**Saccharomyces cerevisiae Autophagy-related protein 40 (ATG40)**

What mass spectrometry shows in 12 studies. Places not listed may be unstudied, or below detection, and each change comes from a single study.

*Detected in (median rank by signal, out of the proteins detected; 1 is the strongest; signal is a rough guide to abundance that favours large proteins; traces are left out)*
cultured cells	no. 1900 of 3900 (7 studies, 630 to 3400)

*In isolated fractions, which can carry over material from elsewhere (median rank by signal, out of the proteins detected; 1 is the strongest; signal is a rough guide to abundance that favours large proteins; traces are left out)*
cultured cells, ER membranes, Rtn1 immunoisolation	no. 430 of 1600 (1 study)
cultured cells, ER membranes, Elo3 immunoisolation	no. 590 of 2100 (1 study)

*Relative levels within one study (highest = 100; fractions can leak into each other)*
fractions of cultured cells: ER membranes, Rtn1 immunoisolation 100, carbonate-washed membranes 14, crude membranes 8, whole 3

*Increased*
heat stress 37 °C for 30 min vs 25 °C, both with bortezomib — Saccharomyces cerevisiae cells in culture, treated with bortezomib — 1.5× (n=3)
10 h vs 0 h in sporulation medium — diploid SK1 budding yeast cells — 2.2× (n=3)
41°C for 4 h vs 25°C, in wild-type — Saccharomyces cerevisiae BY4741 cells grown in YPD — 3.6× (n=3)
ethanol vs glucose as carbon source, wild type — Saccharomyces cerevisiae cells — 3.9× (n=4)

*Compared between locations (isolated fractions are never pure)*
Elo3-isolated ER membranes vs whole cell lysate — Saccharomyces cerevisiae cells expressing Elo3 bait grown in SCD complete medium — 14× higher (n=3)
Rtn1-isolated ER membranes vs whole cell lysate — Saccharomyces cerevisiae cells expressing Rtn1 bait grown in SCD complete medium — 17× higher (n=3)